Small molecules identified in mouse pulmonary artery by LC-MS/MS

Pulmonary arteries were collected from mice kept for 10 weeks in either normal air or intermittent hypoxia, a cycling low-oxygen exposure used to model obstructive sleep apnea. Repeated hypoxia acts on the lung circulation, where low oxygen constricts arteries and can drive pulmonary hypertension. Compounds were named by matching fragment spectra to reference libraries, and the two exposure groups are combined here.

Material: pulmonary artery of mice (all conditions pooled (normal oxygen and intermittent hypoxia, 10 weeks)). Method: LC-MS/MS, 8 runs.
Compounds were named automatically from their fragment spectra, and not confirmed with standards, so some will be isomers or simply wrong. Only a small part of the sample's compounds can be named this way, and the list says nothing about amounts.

• CAR 2:0	seen in 8 of 8 runs
• Glutamine	seen in 8 of 8 runs
• Pantothenic acid	seen in 8 of 8 runs
• Taurine	seen in 7 of 8 runs
• Benzoylcarnitine	seen in 6 of 8 runs
• Methionine	seen in 6 of 8 runs
• Glutamic acid	seen in 4 of 8 runs
• Riboflavin	seen in 3 of 8 runs
• N6-Succinyladenosine	seen in 2 of 8 runs

Acetylcarnitine (CAR 2:0), glutamine and pantothenic acid turned up in every run, and taurine and methionine in most. These are abundant amino acids and metabolites of energy metabolism found in most tissues. Pulmonary artery samples are tiny and may hold residual blood, so plasma metabolites can contribute.